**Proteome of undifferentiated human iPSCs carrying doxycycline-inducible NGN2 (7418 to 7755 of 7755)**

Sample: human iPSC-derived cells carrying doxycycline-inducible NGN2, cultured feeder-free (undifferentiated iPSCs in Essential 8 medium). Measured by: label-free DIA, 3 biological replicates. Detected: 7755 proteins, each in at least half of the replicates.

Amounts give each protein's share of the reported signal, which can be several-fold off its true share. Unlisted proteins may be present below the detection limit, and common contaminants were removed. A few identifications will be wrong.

| rank | gene name | protein name | share (ppm) | seen in |
| --- | --- | --- | --- | --- |
| 7418 | PRKD1 | Serine/threonine-protein kinase D1 | 1.5 | 3/3 |
| 7419 | SESN3 | Sestrin-3 | 1.5 | 3/3 |
| 7420 | ABHD17C | Alpha/beta hydrolase domain-containing protein 17C | 1.5 | 2/3 |
| 7421 | ZNF808 | Zinc finger protein 808 | 1.5 | 3/3 |
| 7422 | KMT2C | Histone-lysine N-methyltransferase 2C | 1.5 | 3/3 |
| 7423 | ANKRD39 | Ankyrin repeat domain-containing protein 39 | 1.5 | 3/3 |
| 7424 | EPM2AIP1 | EPM2A-interacting protein 1 | 1.5 | 3/3 |
| 7425 | SCYL3 | Protein-associating with the carboxyl-terminal domain of ezrin | 1.5 | 3/3 |
| 7426 | SLC25A36 | Solute carrier family 25 member 36 | 1.5 | 3/3 |
| 7427 | LRFN3 | Leucine-rich repeat and fibronectin type-III domain-containing protein 3 | 1.5 | 2/3 |
| 7428 | CEP128 | Centrosomal protein of 128 kDa | 1.5 | 3/3 |
| 7429 | LIFR | Leukemia inhibitory factor receptor | 1.5 | 2/3 |
| 7430 | TUBGCP5 | Gamma-tubulin complex component 5 | 1.5 | 3/3 |
| 7431 | TRIM3 | Tripartite motif-containing protein 3 | 1.5 | 2/3 |
| 7432 | DEPDC5 | GATOR1 complex protein DEPDC5 | 1.5 | 3/3 |
| 7433 | JAM2 | Junctional adhesion molecule B | 1.5 | 3/3 |
| 7434 | TFPI | Tissue factor pathway inhibitor | 1.5 | 3/3 |
| 7435 | CFAP410 | Cilia- and flagella-associated protein 410 | 1.5 | 3/3 |
| 7436 | RPS6KC1 | Ribosomal protein S6 kinase delta-1 | 1.5 | 2/3 |
| 7437 | SPIN4 | Spindlin-4 | 1.5 | 2/3 |
| 7438 | TTC39B | Tetratricopeptide repeat protein 39B | 1.4 | 3/3 |
| 7439 | CBX8 | Chromobox protein homolog 8 | 1.4 | 3/3 |
| 7440 | RASSF4 | Ras association domain-containing protein 4 | 1.4 | 2/3 |
| 7441 | PRDM10 | PR domain zinc finger protein 10 | 1.4 | 3/3 |
| 7442 | SNAP47 | Synaptosomal-associated protein 47 | 1.4 | 2/3 |
| 7443 | FAM219A | Protein FAM219A | 1.4 | 3/3 |
| 7444 | FBXO9 | F-box only protein 9 | 1.4 | 2/3 |
| 7445 | PEX2 | Peroxisome biogenesis factor 2 | 1.4 | 3/3 |
| 7446 | S100A8 | Protein S100-A8 | 1.4 | 2/3 |
| 7447 | TUBD1 | Tubulin delta chain | 1.4 | 3/3 |
| 7448 | LIG4 | DNA ligase 4 | 1.4 | 3/3 |
| 7449 | PPM1E | Protein phosphatase 1E | 1.4 | 3/3 |
| 7450 | RADIL | Ras-associating and dilute domain-containing protein | 1.4 | 3/3 |
| 7451 | FBXL20 | F-box/LRR-repeat protein 20 | 1.4 | 3/3 |
| 7452 | DENND6A | Protein DENND6A | 1.4 | 3/3 |
| 7453 | NAT1 | Arylamine N-acetyltransferase 1 | 1.4 | 3/3 |
| 7454 | CPT1C | Palmitoyl thioesterase CPT1C | 1.4 | 3/3 |
| 7455 | CLSTN3 | Calsyntenin-3 | 1.4 | 2/3 |
| 7456 | LMO1/LMO3 | Rhombotin-1 | 1.4 | 2/3 |
| 7457 | RNF139 | E3 ubiquitin-protein ligase RNF139 | 1.4 | 3/3 |
| 7458 | KIF21B | Kinesin-like protein KIF21B | 1.4 | 3/3 |
| 7459 | IGSF9B | Protein turtle homolog B | 1.4 | 3/3 |
| 7460 | XPA | DNA repair protein complementing XP-A cells | 1.4 | 3/3 |
| 7461 | KDELR2 | ER lumen protein-retaining receptor 2 | 1.4 | 3/3 |
| 7462 | ZNF560 | Zinc finger protein 560 | 1.4 | 3/3 |
| 7463 | TAB3 | TGF-beta-activated kinase 1 and MAP3K7-binding protein 3 | 1.3 | 3/3 |
| 7464 | TIAM1 | Rho guanine nucleotide exchange factor TIAM1 | 1.3 | 3/3 |
| 7465 | POMT2 | Protein O-mannosyl-transferase 2 | 1.3 | 3/3 |
| 7466 | THUMPD2 | U6 snRNA (guanine-N(2))-methyltransferase THUMPD2 | 1.3 | 2/3 |
| 7467 | CHFR | E3 ubiquitin-protein ligase CHFR | 1.3 | 3/3 |
| 7468 | FPGT | Fucose-1-phosphate guanylyltransferase | 1.3 | 3/3 |
| 7469 | ZNF654 | Zinc finger protein 654 | 1.3 | 3/3 |
| 7470 | ZNF205 | Transcriptional repressor RHIT | 1.3 | 2/3 |
| 7471 | DES | Desmin | 1.3 | 3/3 |
| 7472 | ZSCAN18 | Zinc finger and SCAN domain-containing protein 18 | 1.3 | 2/3 |
| 7473 | ATP11B | Phospholipid-transporting ATPase IF | 1.3 | 2/3 |
| 7474 | BDP1 | Transcription factor TFIIIB component B'' homolog | 1.3 | 3/3 |
| 7475 | STOM | Stomatin | 1.3 | 3/3 |
| 7476 | TBC1D10A | TBC1 domain family member 10A | 1.3 | 3/3 |
| 7477 | BCAS3 | BCAS3 microtubule associated cell migration factor | 1.3 | 3/3 |
| 7478 | PTOV1 | Prostate tumor-overexpressed gene 1 protein | 1.3 | 3/3 |
| 7479 | TMC6 | Transmembrane channel-like protein 6 | 1.3 | 2/3 |
| 7480 | GABRA5 | Gamma-aminobutyric acid receptor subunit alpha-5 | 1.3 | 3/3 |
| 7481 | BNIP3L | BCL2/adenovirus E1B 19 kDa protein-interacting protein 3-like | 1.3 | 3/3 |
| 7482 | KLF3 | Krueppel-like factor 3 | 1.3 | 3/3 |
| 7483 | TUSC1 | Tumor suppressor candidate gene 1 protein | 1.3 | 2/3 |
| 7484 | RASGRF2 | Ras-specific guanine nucleotide-releasing factor 2 | 1.3 | 3/3 |
| 7485 | ZNF316 | Zinc finger protein 316 | 1.3 | 3/3 |
| 7486 | ZNF521 | Zinc finger protein 521 | 1.3 | 3/3 |
| 7487 | FBXL4 | F-box/LRR-repeat protein 4 | 1.3 | 2/3 |
| 7488 | ANKIB1 | Ankyrin repeat and IBR domain-containing protein 1 | 1.3 | 3/3 |
| 7489 | TMEM120B | Transmembrane protein 120B | 1.3 | 3/3 |
| 7490 | CEND1 | Cell cycle exit and neuronal differentiation protein 1 | 1.3 | 3/3 |
| 7491 | MAST2 | Microtubule-associated serine/threonine-protein kinase 2 | 1.3 | 3/3 |
| 7492 | PXYLP1 | 2-phosphoxylose phosphatase 1 | 1.3 | 2/3 |
| 7493 | AMOT | Angiomotin | 1.3 | 2/3 |
| 7494 | PITPNM1 | Membrane-associated phosphatidylinositol transfer protein 1 | 1.3 | 3/3 |
| 7495 | CHST12 | Carbohydrate sulfotransferase 12 | 1.3 | 3/3 |
| 7496 | SASH1 | SAM and SH3 domain-containing protein 1 | 1.3 | 3/3 |
| 7497 | CRIPT | Cysteine-rich PDZ-binding protein | 1.3 | 3/3 |
| 7498 | FRMD5 | FERM domain-containing protein 5 | 1.3 | 3/3 |
| 7499 | ZNF552 | Zinc finger protein 552 | 1.3 | 3/3 |
| 7500 | TNFAIP2 | Tumor necrosis factor alpha-induced protein 2 | 1.3 | 3/3 |
| 7501 | CCDC18 | Coiled-coil domain-containing protein 18 | 1.3 | 3/3 |
| 7502 | BAHD1 | Bromo adjacent homology domain-containing 1 protein | 1.2 | 2/3 |
| 7503 | ZNF865 | Zinc finger protein 865 | 1.2 | 3/3 |
| 7504 | SFMBT1 | Scm-like with four MBT domains protein 1 | 1.2 | 2/3 |
| 7505 | NHS | Actin remodeling regulator NHS | 1.2 | 2/3 |
| 7506 | VLDLR | Very low-density lipoprotein receptor | 1.2 | 3/3 |
| 7507 | PMEL | Melanocyte protein PMEL | 1.2 | 3/3 |
| 7508 | SBK1 | Serine/threonine-protein kinase SBK1 | 1.2 | 2/3 |
| 7509 | DTD2 | D-aminoacyl-tRNA deacylase 2 | 1.2 | 2/3 |
| 7510 | SLC25A16 | Solute carrier family 25 member 16 | 1.2 | 2/3 |
| 7511 | WIPI1 | WD repeat domain phosphoinositide-interacting protein 1 | 1.2 | 2/3 |
| 7512 | ZNF14 | Zinc finger protein 14 | 1.2 | 2/3 |
| 7513 | DYNLT3 | Dynein light chain Tctex-type 3 | 1.2 | 3/3 |
| 7514 | PSD3 | PH and SEC7 domain-containing protein 3 | 1.2 | 2/3 |
| 7515 | DPF1 | Zinc finger protein neuro-d4 | 1.2 | 3/3 |
| 7516 | NPRL3 | GATOR1 complex protein NPRL3 | 1.2 | 3/3 |
| 7517 | MINDY1 | Ubiquitin carboxyl-terminal hydrolase MINDY-1 | 1.2 | 2/3 |
| 7518 | ZNF358 | Zinc finger protein 358 | 1.2 | 3/3 |
| 7519 | SLC25A35 | Solute carrier family 25 member 35 | 1.2 | 2/3 |
| 7520 | P3H2 | Prolyl 3-hydroxylase 2 | 1.2 | 3/3 |
| 7521 | ZDHHC21 | Palmitoyltransferase ZDHHC21 | 1.2 | 3/3 |
| 7522 | HTRA1 | Serine protease HTRA1 | 1.2 | 3/3 |
| 7523 | RAP1GAP | Rap1 GTPase-activating protein 1 | 1.2 | 2/3 |
| 7524 | MDM4 | Protein Mdm4 | 1.2 | 3/3 |
| 7525 | TRMT44 | Probable tRNA (uracil-O(2)-)-methyltransferase | 1.2 | 2/3 |
| 7526 | BAIAP3 | BAI1-associated protein 3 | 1.2 | 3/3 |
| 7527 | SNAPC3 | snRNA-activating protein complex subunit 3 | 1.2 | 3/3 |
| 7528 | ZNF131 | Zinc finger protein 131 | 1.2 | 3/3 |
| 7529 | RC3H2 | Roquin-2 | 1.2 | 2/3 |
| 7530 | ACVR2A | Activin receptor type-2A | 1.2 | 3/3 |
| 7531 | ERBB3 | Receptor tyrosine-protein kinase erbB-3 | 1.2 | 3/3 |
| 7532 | RTEL1 | Regulator of telomere elongation helicase 1 | 1.2 | 3/3 |
| 7533 | C3orf33 | Protein C3orf33 | 1.2 | 3/3 |
| 7534 | AKR1C1 | Aldo-keto reductase family 1 member C1 | 1.2 | 3/3 |
| 7535 | DEF8 | Differentially expressed in FDCP 8 homolog | 1.1 | 3/3 |
| 7536 | DHX32 | Putative pre-mRNA-splicing factor ATP-dependent RNA helicase DHX32 | 1.1 | 3/3 |
| 7537 | ATP23 | Mitochondrial inner membrane protease ATP23 homolog | 1.1 | 2/3 |
| 7538 | IFT20 | Intraflagellar transport protein 20 homolog | 1.1 | 3/3 |
| 7539 | DDHD2 | Triacylglycerol hydrolase DDHD2 | 1.1 | 2/3 |
| 7540 | FIGNL2 | Fidgetin-like protein 2 | 1.1 | 2/3 |
| 7541 | TRAF5 | TNF receptor-associated factor 5 | 1.1 | 3/3 |
| 7542 | LRRC49 | Leucine-rich repeat-containing protein 49 | 1.1 | 2/3 |
| 7543 | NDFIP2 | NEDD4 family-interacting protein 2 | 1.1 | 3/3 |
| 7544 | TMEM260 | Protein O-mannosyl-transferase TMEM260 | 1.1 | 3/3 |
| 7545 | ZSCAN26 | Zinc finger and SCAN domain-containing protein 26 | 1.1 | 2/3 |
| 7546 | CENPO | Centromere protein O | 1.1 | 3/3 |
| 7547 | ZBTB1 | Zinc finger and BTB domain-containing protein 1 | 1.1 | 3/3 |
| 7548 | ZDHHC2 | Palmitoyltransferase ZDHHC2 | 1.1 | 2/3 |
| 7549 | TMEM59L | Transmembrane protein 59-like | 1.1 | 3/3 |
| 7550 | CDC14C/CDC14B | Dual specificity protein phosphatase CDC14C | 1.1 | 3/3 |
| 7551 | RFLNA | Refilin-A | 1.1 | 3/3 |
| 7552 | COMMD3 | COMM domain-containing protein 3 | 1.1 | 3/3 |
| 7553 | PPP3CC | Serine/threonine-protein phosphatase 2B catalytic subunit gamma isoform | 1.1 | 3/3 |
| 7554 | ZNF595 | Zinc finger protein 595 | 1.1 | 3/3 |
| 7555 | CHGA | Chromogranin-A | 1.1 | 2/3 |
| 7556 | UPF3A | Regulator of nonsense transcripts 3A | 1.1 | 3/3 |
| 7557 | ELOVL1 | Very long chain fatty acid elongase 1 | 1.1 | 3/3 |
| 7558 | CEPT1 | Choline/ethanolaminephosphotransferase 1 | 1.1 | 3/3 |
| 7559 | GSTM3 | Glutathione S-transferase Mu 3 | 1.1 | 3/3 |
| 7560 | PRKAA2 | 5'-AMP-activated protein kinase catalytic subunit alpha-2 | 1.1 | 3/3 |
| 7561 | IRX4 | Iroquois-class homeodomain protein IRX-4 | 1.1 | 3/3 |
| 7562 | TAPT1 | Transmembrane anterior posterior transformation protein 1 homolog | 1.1 | 3/3 |
| 7563 | PODXL2 | Podocalyxin-like protein 2 | 1.1 | 3/3 |
| 7564 | TATDN3 | Deoxyribonuclease TATDN3 | 1 | 3/3 |
| 7565 | FAM131B | Protein FAM131B | 1 | 3/3 |
| 7566 | AZI2 | 5-azacytidine-induced protein 2 | 1 | 2/3 |
| 7567 | R3HDM2 | R3H domain-containing protein 2 | 1 | 3/3 |
| 7568 | CCN2 | CCN family member 2 | 1 | 2/3 |
| 7569 | RILPL1 | RILP-like protein 1 | 1 | 3/3 |
| 7570 | HDAC8 | Histone deacetylase 8 | 1 | 3/3 |
| 7571 | TRAF3 | TNF receptor-associated factor 3 | 1 | 3/3 |
| 7572 | EIF4E3 | Eukaryotic translation initiation factor 4E type 3 | 1 | 3/3 |
| 7573 | KLHL4 | Kelch-like protein 4 | 1 | 3/3 |
| 7574 | ABHD6 | Monoacylglycerol lipase ABHD6 | 1 | 2/3 |
| 7575 | FNIP2 | Folliculin-interacting protein 2 | 1 | 3/3 |
| 7576 | CLEC16A | Protein CLEC16A | 1 | 2/3 |
| 7577 | NKAPD1 | Uncharacterized protein NKAPD1 | 1 | 3/3 |
| 7578 | ATP6V1G2 | V-type proton ATPase subunit G 2 | 1 | 3/3 |
| 7579 | DPAGT1 | UDP-N-acetylglucosamine--dolichyl-phosphate N-acetylglucosaminephosphotransferase | 1 | 3/3 |
| 7580 | KDM1B | Lysine-specific histone demethylase 2 | 0.99 | 3/3 |
| 7581 | CCDC28A | Coiled-coil domain-containing protein 28A | 0.99 | 3/3 |
| 7582 | TMEM200A | Transmembrane protein 200A | 0.97 | 3/3 |
| 7583 | DPP7 | Dipeptidyl peptidase 2 | 0.97 | 2/3 |
| 7584 | PRSS12 | Neurotrypsin | 0.96 | 2/3 |
| 7585 | CENPA | Histone H3-like centromeric protein A | 0.96 | 2/3 |
| 7586 | ZBTB40 | Zinc finger and BTB domain-containing protein 40 | 0.96 | 3/3 |
| 7587 | ZNF551 | Zinc finger protein 551 | 0.96 | 3/3 |
| 7588 | PDE1B | Dual specificity calcium/calmodulin-dependent 3',5'-cyclic nucleotide phosphodiesterase 1B | 0.95 | 2/3 |
| 7589 | SLC2A4 | Solute carrier family 2, facilitated glucose transporter member 4 | 0.95 | 3/3 |
| 7590 | EIF5A2 | Eukaryotic translation initiation factor 5A-2 | 0.94 | 2/3 |
| 7591 | NAXD | ATP-dependent (S)-NAD(P)H-hydrate dehydratase | 0.93 | 2/3 |
| 7592 | AKNA | Microtubule organization protein AKNA | 0.93 | 3/3 |
| 7593 | EXT1 | Exostosin-1 | 0.93 | 3/3 |
| 7594 | VAMP2 | Vesicle-associated membrane protein 2 | 0.92 | 3/3 |
| 7595 | GLRX2 | Glutaredoxin-2, mitochondrial | 0.92 | 3/3 |
| 7596 | MTMR7 | Phosphatidylinositol-3-phosphate phosphatase MTMR7 | 0.92 | 2/3 |
| 7597 | FBN1 | Fibrillin-1 | 0.91 | 3/3 |
| 7598 | SDCCAG8 | Serologically defined colon cancer antigen 8 | 0.91 | 3/3 |
| 7599 | GFRA1 | GDNF family receptor alpha-1 | 0.91 | 2/3 |
| 7600 | BCL2L11 | Bcl-2-like protein 11 | 0.91 | 2/3 |
| 7601 | ZNF480 | Zinc finger protein 480 | 0.9 | 3/3 |
| 7602 | MOCS2 | Molybdopterin synthase catalytic subunit | 0.9 | 3/3 |
| 7603 | LRRTM4 | Leucine-rich repeat transmembrane neuronal protein 4 | 0.9 | 3/3 |
| 7604 | RNF145 | RING finger protein 145 | 0.9 | 3/3 |
| 7605 | MPND | MPN domain-containing protein | 0.9 | 3/3 |
| 7606 | PBLD | Phenazine biosynthesis-like domain-containing protein | 0.89 | 2/3 |
| 7607 | FCHSD1 | F-BAR and double SH3 domains protein 1 | 0.89 | 2/3 |
| 7608 | SIPA1L2 | Signal-induced proliferation-associated 1-like protein 2 | 0.89 | 3/3 |
| 7609 | MLLT3 | Protein AF-9 | 0.89 | 2/3 |
| 7610 | PPP1R16A | Protein phosphatase 1 regulatory subunit 16A | 0.89 | 2/3 |
| 7611 | ZSCAN25 | Zinc finger and SCAN domain-containing protein 25 | 0.88 | 3/3 |
| 7612 | ITGB3BP | Centromere protein R | 0.88 | 3/3 |
| 7613 | MCOLN1 | Mucolipin-1 | 0.88 | 2/3 |
| 7614 | KCNAB2 | Voltage-gated potassium channel subunit beta-2 | 0.87 | 3/3 |
| 7615 | CEP250 | Centrosome-associated protein CEP250 | 0.87 | 3/3 |
| 7616 | ZNF445 | Zinc finger protein 445 | 0.86 | 3/3 |
| 7617 | FAM171A1 | Protein FAM171A1 | 0.86 | 2/3 |
| 7618 | GEN1 | Flap endonuclease GEN homolog 1 | 0.85 | 3/3 |
| 7619 | USP12 | Ubiquitin carboxyl-terminal hydrolase 12 | 0.85 | 3/3 |
| 7620 | RIN1 | Ras and Rab interactor 1 | 0.85 | 3/3 |
| 7621 | ZNF850 | Zinc finger protein 850 | 0.85 | 2/3 |
| 7622 | ZFP37 | Zinc finger protein 37 homolog | 0.84 | 3/3 |
| 7623 | DGKQ | Diacylglycerol kinase theta | 0.83 | 2/3 |
| 7624 | ODF2 | Outer dense fiber protein 2 | 0.83 | 3/3 |
| 7625 | CAMKK1 | Calcium/calmodulin-dependent protein kinase kinase 1 | 0.83 | 3/3 |
| 7626 | GLI1 | Zinc finger protein GLI1 | 0.82 | 3/3 |
| 7627 | CCP110 | Centriolar coiled-coil protein of 110 kDa | 0.82 | 3/3 |
| 7628 | MAPDA | N6-Methyl-AMP deaminase | 0.82 | 2/3 |
| 7629 | SHFL | Shiftless antiviral inhibitor of ribosomal frameshifting protein | 0.82 | 3/3 |
| 7630 | CTNND2 | Catenin delta-2 | 0.82 | 2/3 |
| 7631 | HID1 | Protein HID1 | 0.82 | 3/3 |
| 7632 | SNX11 | Sorting nexin-11 | 0.81 | 2/3 |
| 7633 | PENK | Proenkephalin-A | 0.81 | 2/3 |
| 7634 | GON7 | EKC/KEOPS complex subunit GON7 | 0.8 | 2/3 |
| 7635 | ZNF845 | Zinc finger protein 845 | 0.8 | 3/3 |
| 7636 | LARP6 | La-related protein 6 | 0.8 | 3/3 |
| 7637 | SLIT2 | Slit homolog 2 protein | 0.79 | 3/3 |
| 7638 | NCOA4 | Nuclear receptor coactivator 4 | 0.79 | 3/3 |
| 7639 | MAN2A2 | Alpha-mannosidase 2x | 0.79 | 2/3 |
| 7640 | LSM11 | U7 snRNA-associated Sm-like protein LSm11 | 0.79 | 3/3 |
| 7641 | KAT6B | Histone acetyltransferase KAT6B | 0.78 | 3/3 |
| 7642 | LRRC8B | Volume-regulated anion channel subunit LRRC8B | 0.77 | 3/3 |
| 7643 | ZKSCAN5 | Zinc finger protein with KRAB and SCAN domains 5 | 0.77 | 2/3 |
| 7644 | RMC1 | Regulator of MON1-CCZ1 complex | 0.77 | 2/3 |
| 7645 | TPCN1 | Two pore channel protein 1 | 0.77 | 2/3 |
| 7646 | MLX | Max-like protein X | 0.76 | 3/3 |
| 7647 | BRF2 | Transcription factor IIIB 50 kDa subunit | 0.76 | 3/3 |
| 7648 | DLL3 | Delta-like protein 3 | 0.75 | 3/3 |
| 7649 | CD99L2 | CD99 antigen-like protein 2 | 0.75 | 3/3 |
| 7650 | KPNA5 | Importin subunit alpha-6 | 0.75 | 3/3 |
| 7651 | RWDD3 | RWD domain-containing protein 3 | 0.74 | 3/3 |
| 7652 | LMBRD2 | G-protein coupled receptor-associated protein LMBRD2 | 0.74 | 3/3 |
| 7653 | NRBP2 | Nuclear receptor-binding protein 2 | 0.74 | 3/3 |
| 7654 | INTS6L | Integrator complex subunit 6-like | 0.74 | 3/3 |
| 7655 | SRR | Serine racemase | 0.73 | 3/3 |
| 7656 | SZT2 | KICSTOR complex protein SZT2 | 0.73 | 2/3 |
| 7657 | ATP13A2 | Polyamine-transporting ATPase 13A2 | 0.72 | 2/3 |
| 7658 | MON1A | Vacuolar fusion protein MON1 homolog A | 0.72 | 2/3 |
| 7659 | AEN | Apoptosis-enhancing nuclease | 0.72 | 3/3 |
| 7660 | ADAT2 | tRNA-specific adenosine deaminase 2 | 0.72 | 3/3 |
| 7661 | AP3B2 | AP-3 complex subunit beta-2 | 0.71 | 3/3 |
| 7662 | ADPRH | ADP-ribosylhydrolase ARH1 | 0.71 | 3/3 |
| 7663 | RADX | RPA-related protein RADX | 0.71 | 2/3 |
| 7664 | ASXL2 | Putative Polycomb group protein ASXL2 | 0.71 | 2/3 |
| 7665 | DLG4 | Disks large homolog 4 | 0.7 | 2/3 |
| 7666 | TRIM46 | Tripartite motif-containing protein 46 | 0.7 | 2/3 |
| 7667 | ZNF280B | Zinc finger protein 280B | 0.7 | 2/3 |
| 7668 | ZNF660 | Zinc finger protein 660 | 0.7 | 2/3 |
| 7669 | UBXN2A | UBX domain-containing protein 2A | 0.7 | 2/3 |
| 7670 | NCOA6 | Nuclear receptor coactivator 6 | 0.69 | 2/3 |
| 7671 | FYCO1 | FYVE and coiled-coil domain-containing protein 1 | 0.68 | 3/3 |
| 7672 | FAM174A | Membrane protein FAM174A | 0.68 | 2/3 |
| 7673 | TEP1 | Telomerase protein component 1 | 0.67 | 2/3 |
| 7674 | KLF12 | Krueppel-like factor 12 | 0.66 | 3/3 |
| 7675 | CGREF1 | Cell growth regulator with EF hand domain protein 1 | 0.66 | 3/3 |
| 7676 | LPGAT1 | Acyl-CoA:lysophosphatidylglycerol acyltransferase 1 | 0.66 | 3/3 |
| 7677 | FGF12 | Fibroblast growth factor 12 | 0.66 | 2/3 |
| 7678 | USP27X | Ubiquitin carboxyl-terminal hydrolase 27 | 0.66 | 3/3 |
| 7679 | TBC1D25 | TBC1 domain family member 25 | 0.66 | 2/3 |
| 7680 | PRDM15 | PR domain zinc finger protein 15 | 0.65 | 3/3 |
| 7681 | TIMP4 | Metalloproteinase inhibitor 4 | 0.65 | 3/3 |
| 7682 | ANK1 | Ankyrin-1 | 0.65 | 2/3 |
| 7683 | LMF1 | Lipase maturation factor 1 | 0.63 | 2/3 |
| 7684 | TOM1L2 | TOM1-like protein 2 | 0.62 | 2/3 |
| 7685 | CACNB2 | Voltage-dependent L-type calcium channel subunit beta-2 | 0.61 | 2/3 |
| 7686 | RFX7 | DNA-binding protein RFX7 | 0.61 | 2/3 |
| 7687 | DGKD | Diacylglycerol kinase delta | 0.61 | 3/3 |
| 7688 | CEP68 | Centrosomal protein of 68 kDa | 0.61 | 2/3 |
| 7689 | PRDM2 | PR domain zinc finger protein 2 | 0.61 | 3/3 |
| 7690 | TTYH1 | Protein tweety homolog 1 | 0.6 | 2/3 |
| 7691 | SLC7A11 | Cystine/glutamate transporter | 0.6 | 2/3 |
| 7692 | ENTPD4 | Ectonucleoside triphosphate diphosphohydrolase 4 | 0.6 | 3/3 |
| 7693 | SLC8A1 | Sodium/calcium exchanger 1 | 0.6 | 2/3 |
| 7694 | TUB | Tubby protein homolog | 0.59 | 2/3 |
| 7695 | PLCB1 | 1-phosphatidylinositol 4,5-bisphosphate phosphodiesterase beta-1 | 0.59 | 2/3 |
| 7696 | ZNF35 | Zinc finger protein 35 | 0.59 | 3/3 |
| 7697 | ATCAY | Caytaxin | 0.58 | 3/3 |
| 7698 | ZNF407 | Zinc finger protein 407 | 0.58 | 3/3 |
| 7699 | ZNF655 | Zinc finger protein 655 | 0.58 | 2/3 |
| 7700 | MPHOSPH9 | M-phase phosphoprotein 9 | 0.57 | 3/3 |
| 7701 | ACAP3 | Arf-GAP with coiled-coil, ANK repeat and PH domain-containing protein 3 | 0.56 | 2/3 |
| 7702 | B3GALNT1 | UDP-GalNAc:beta-1,3-N-acetylgalactosaminyltransferase 1 | 0.55 | 2/3 |
| 7703 | SGCB | Beta-sarcoglycan | 0.52 | 3/3 |
| 7704 | STK16 | Serine/threonine-protein kinase 16 | 0.52 | 2/3 |
| 7705 | PCGF3 | Polycomb group RING finger protein 3 | 0.52 | 3/3 |
| 7706 | ACAP1 | Arf-GAP with coiled-coil, ANK repeat and PH domain-containing protein 1 | 0.52 | 2/3 |
| 7707 | FRMD4A | FERM domain-containing protein 4A | 0.52 | 2/3 |
| 7708 | CNGA3 | Cyclic nucleotide-gated channel alpha-3 | 0.52 | 2/3 |
| 7709 | BLOC1S5 | Biogenesis of lysosome-related organelles complex 1 subunit 5 | 0.52 | 2/3 |
| 7710 | TOB2 | Protein Tob2 | 0.51 | 2/3 |
| 7711 | NIPSNAP3B | Protein NipSnap homolog 3B | 0.51 | 3/3 |
| 7712 | DLGAP1 | Disks large-associated protein 1 | 0.51 | 3/3 |
| 7713 | ADAT1 | tRNA-specific adenosine deaminase 1 | 0.5 | 2/3 |
| 7714 | SNRK | SNF-related serine/threonine-protein kinase | 0.49 | 2/3 |
| 7715 | VCPKMT | Protein N-lysine methyltransferase METTL21D | 0.49 | 3/3 |
| 7716 | HABP4 | Intracellular hyaluronan-binding protein 4 | 0.49 | 3/3 |
| 7717 | PRUNE2 | Protein prune homolog 2 | 0.49 | 2/3 |
| 7718 | ZNF746 | Zinc finger protein 746 | 0.48 | 2/3 |
| 7719 | DNAJB9 | DnaJ homolog subfamily B member 9 | 0.48 | 2/3 |
| 7720 | ENC1 | Ectoderm-neural cortex protein 1 | 0.48 | 2/3 |
| 7721 | DCLK1 | Serine/threonine-protein kinase DCLK1 | 0.47 | 3/3 |
| 7722 | ACE | Angiotensin-converting enzyme | 0.47 | 2/3 |
| 7723 | SIK2 | Serine/threonine-protein kinase SIK2 | 0.45 | 2/3 |
| 7724 | CBARP | Voltage-dependent calcium channel beta subunit-associated regulatory protein | 0.45 | 2/3 |
| 7725 | KIF3C | Kinesin-like protein KIF3C | 0.45 | 2/3 |
| 7726 | WSCD1 | Sialate:O-sulfotransferase 1 | 0.45 | 2/3 |
| 7727 | ODAD2 | Outer dynein arm-docking complex subunit 2 | 0.44 | 3/3 |
| 7728 | ERCC8 | DNA excision repair protein ERCC-8 | 0.44 | 3/3 |
| 7729 | ARHGAP23 | Rho GTPase-activating protein 23 | 0.43 | 3/3 |
| 7730 | FBLL1 | RNA 2'-O-methyltransferase FBLL1 | 0.42 | 3/3 |
| 7731 | PPTC7 | Protein phosphatase PTC7 homolog | 0.42 | 2/3 |
| 7732 | ZNF84 | Zinc finger protein 84 | 0.42 | 2/3 |
| 7733 | HDAC5 | Histone deacetylase 5 | 0.36 | 2/3 |
| 7734 | LRFN1 | Leucine-rich repeat and fibronectin type III domain-containing protein 1 | 0.34 | 2/3 |
| 7735 | ZNF184 | Zinc finger protein 184 | 0.33 | 3/3 |
| 7736 | SCUBE3 | Signal peptide, CUB and EGF-like domain-containing protein 3 | 0.32 | 2/3 |
| 7737 | ZHX3 | Zinc fingers and homeoboxes protein 3 | 0.32 | 2/3 |
| 7738 | VAMP1 | Vesicle-associated membrane protein 1 | 0.3 | 2/3 |
| 7739 | NTM | Neurotrimin | 0.29 | 2/3 |
| 7740 | DDX60 | Probable ATP-dependent RNA helicase DDX60 | 0.29 | 2/3 |
| 7741 | RGS12 | Regulator of G-protein signaling 12 | 0.28 | 2/3 |
| 7742 | LIN54 | Protein lin-54 homolog | 0.27 | 3/3 |
| 7743 | ZNF148 | Zinc finger protein 148 | 0.26 | 2/3 |
| 7744 | ZNF324B | Zinc finger protein 324B | 0.26 | 2/3 |
| 7745 | ZNF250 | Zinc finger protein 250 | 0.24 | 3/3 |
| 7746 | FAM200C | Protein FAM200C | 0.23 | 2/3 |
| 7747 | SANBR | SANT and BTB domain regulator of class switch recombination | 0.23 | 2/3 |
| 7748 | KCTD7 | BTB/POZ domain-containing protein KCTD7 | 0.23 | 2/3 |
| 7749 | PGBD1 | PiggyBac transposable element-derived protein 1 | 0.2 | 2/3 |
| 7750 | ZNF765 | Zinc finger protein 765 | 0.19 | 2/3 |
| 7751 | CLCN2 | Chloride channel protein 2 | 0.17 | 2/3 |
| 7752 | ZHX1 | Zinc fingers and homeoboxes protein 1 | 0.16 | 2/3 |
| 7753 | USP51 | Ubiquitin carboxyl-terminal hydrolase 51 | 0.16 | 2/3 |
| 7754 | ZNF892 | Zinc finger protein 892 | 0.1 | 3/3 |
| 7755 | ZEB2 | Zinc finger E-box-binding homeobox 2 | 0.094 | 2/3 |